Felis catus LANCL1 Glutathione S-transferase LANCL1

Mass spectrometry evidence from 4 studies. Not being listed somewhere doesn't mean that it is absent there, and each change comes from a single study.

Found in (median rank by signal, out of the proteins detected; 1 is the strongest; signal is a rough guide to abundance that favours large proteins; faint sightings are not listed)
skeletal muscle — rank 190 of 2100 (1 study)
oocytes — rank 300 of 3200 (1 study)
brain — rank 370 of 1300 (1 study)
connective tissue — rank 500 of 1800 (1 study)
renal medulla — rank 900 of 2400 (1 study)
renal cortex — rank 940 of 2600 (1 study)